# PP_1486 – Polyamine ABC transporter, periplasmic polyamine-binding protein, Pseudomonas putida

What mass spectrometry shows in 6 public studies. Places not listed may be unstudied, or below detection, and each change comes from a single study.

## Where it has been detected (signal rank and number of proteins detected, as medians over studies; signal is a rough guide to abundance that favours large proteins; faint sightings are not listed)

cultured cells  #1100 of 1900 (6 studies, 630 to 1200)

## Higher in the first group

fleQ deletion vs parent strain, in engineered Pseudomonas putida KT2440 strain 2162 cells: 2.8x (n=4)
gacA deletion vs parent strain, in engineered Pseudomonas putida KT2440 strain 2162 cells: 2.7x (n=4)
0.5 g/L isoprenol vs glucose, in Pseudomonas putida KT2440 wild-type cells carrying plasmid pTE518: 1.5x (n=2)
1 g/L isoprenol vs glucose, in Pseudomonas putida KT2440 wild-type cells carrying plasmid pTE518: 1.5x (n=2)
2 g/L isoprenol vs glucose, in Pseudomonas putida KT2440 wild-type cells carrying plasmid pTE518: 1.7x (n=2)
CRISPRi of PP_0812, PP_0815 vs control strain, in Pseudomonas putida KT2440 isoprenol-producing CRISPRi strains: 2.6x (n=3)
CRISPRi of PP_0813, PP_0815, PP_1317 vs control strain, in Pseudomonas putida KT2440 isoprenol-producing CRISPRi strains: 3.6x (n=3)